== rab14l (Ras-related protein Rab-14), Danio rerio ==

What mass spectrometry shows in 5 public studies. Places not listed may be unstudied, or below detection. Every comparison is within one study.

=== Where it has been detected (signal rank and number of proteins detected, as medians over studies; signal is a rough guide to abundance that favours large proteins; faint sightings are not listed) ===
  PAC2 cells: #1200 of 6400 (1 study)
  larva: #1300 of 6000 (1 study)
  sperm: #1200 of 4700 (1 study)
  atrium: #3000 of 5300 (1 study)
  ventricle: #3000 of 5000 (1 study)
  larval trunk: #4600 of 6800 (1 study)